PF3D7_1472300 Intimal thickness related receptor IRP domain-containing protein in Plasmodium falciparum [Q8IKB5]

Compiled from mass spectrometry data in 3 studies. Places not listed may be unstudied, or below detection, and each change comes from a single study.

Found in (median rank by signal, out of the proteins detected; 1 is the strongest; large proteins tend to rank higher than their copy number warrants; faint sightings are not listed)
- cultured cells [rank 1800 of 3800 (2 studies, 1300 to 2300)]
- gametocytes [rank 2000 of 4300 (1 study)]
- asexual blood stage (Plasmodium falciparum with Homo sapiens) [rank 3900 of 5900 (1 study)]